**Staphylococcus aureus NWMN_0705, Ferrichrome ABC transporter lipoprotein**

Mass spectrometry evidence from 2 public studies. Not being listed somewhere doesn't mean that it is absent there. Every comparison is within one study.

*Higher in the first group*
- nanopillar surface NW-850-5 vs smooth titanium control surface [Staphylococcus aureus Newman cells recovered from titanium discs after 24 h]: 1.8-fold (n=3)

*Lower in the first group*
- crizotinib (0.5x MIC, 1 h) vs untreated [S. aureus Newman cultured in TSB]: 1.7-fold (n=3)
- crizotinib (0.5x MIC, 2 h) vs untreated [S. aureus Newman cultured in TSB]: 1.6-fold (n=3)